**Gat (Transporter), Drosophila melanogaster [Q9V4E7]**

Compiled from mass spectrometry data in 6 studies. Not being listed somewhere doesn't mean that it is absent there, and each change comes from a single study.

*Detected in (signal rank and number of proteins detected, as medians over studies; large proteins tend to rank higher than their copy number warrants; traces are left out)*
  head [no. 120 of 5100 (2 studies, 110 to 140)]
  whole body [no. 390 of 4300 (2 studies, 190 to 590)]
  larva [no. 730 of 5000 (1 study)]
  prepupa [no. 1000 of 6900 (1 study)]
  flight muscle [no. 1100 of 2200 (1 study)]

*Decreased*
  salm knockdown vs wild type — indirect flight muscles of adult Drosophila melanogaster — 2.8× (n=2)